Title: Pseudomonas aeruginosa Diguanylate cyclase (PA1181) [Q9I4F7]

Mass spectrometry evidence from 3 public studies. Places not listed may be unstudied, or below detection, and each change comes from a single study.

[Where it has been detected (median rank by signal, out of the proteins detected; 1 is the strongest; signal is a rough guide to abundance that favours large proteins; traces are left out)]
- cultured cells: #1800 of 3700 (2 studies, 1700 to 2000)
- cultured cells (Pseudomonas aeruginosa with Pseudomonas phage phiKZ): #2000 of 3300 (1 study)

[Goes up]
- Pseudomonas aeruginosa clinical isolate LESB58 grown in cation-adjusted Mueller-Hinton broth | carbenicillin (4 h) vs untreated 4 h control | 3.4× (n=4)